**Phosphoinositide molecular species in embryonic day 11.5 mouse cerebral cortex (Mboat7 heterozygous)**

Cerebral cortices were dissected from mouse embryos at embryonic day 11.5 that carry one working copy of Mboat7, the acyltransferase (LPLAT11) that puts arachidonic acid onto phosphatidylinositol. Lipids were acid-extracted and methylated, and phosphatidylinositol 4-phosphate (listed as PIP) and phosphatidylinositol 4,5-bisphosphate (listed as PIP2) were measured by supercritical fluid chromatography with tandem mass spectrometry. Species are named by total carbons and double bonds across both fatty acyl chains.

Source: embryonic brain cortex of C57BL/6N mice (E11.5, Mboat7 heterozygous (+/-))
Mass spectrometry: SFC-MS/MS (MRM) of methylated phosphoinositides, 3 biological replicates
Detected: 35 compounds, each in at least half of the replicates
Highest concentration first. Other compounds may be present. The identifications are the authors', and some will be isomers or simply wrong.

PIP2 38:4
PIP 38:4
PIP2 38:5
PIP2 38:3
PIP 38:5
PIP 38:3
PIP2 36:4
PIP 36:4
PIP2 36:2
PIP2 36:3
PIP2 34:1
PIP2 40:5
PIP 36:2
PIP2 40:4
PIP 36:3
PIP2 34:2
PIP2 38:2
PIP2 40:6
PIP2 36:1
PIP 40:5
PIP 40:4
PIP 34:1
PIP 34:2
PIP 40:6
PIP2 38:6
PIP 38:6
PIP 38:2
PIP2 40:3
PIP 36:1
PIP 40:7
PIP2 40:7
PIP2 32:1
PIP2 34:0
PIP 40:3
PIP 34:0

The 38:4 species, typically stearoyl-arachidonoyl, are the most abundant forms of both PI(4,5)P2 and PI4P, followed by 38:5 and 38:3. This matches the strong arachidonate enrichment that phosphoinositides show in brain. Each species was quantified against a single arachidonoyl internal standard for its class, so comparisons between species with very different chains are approximate.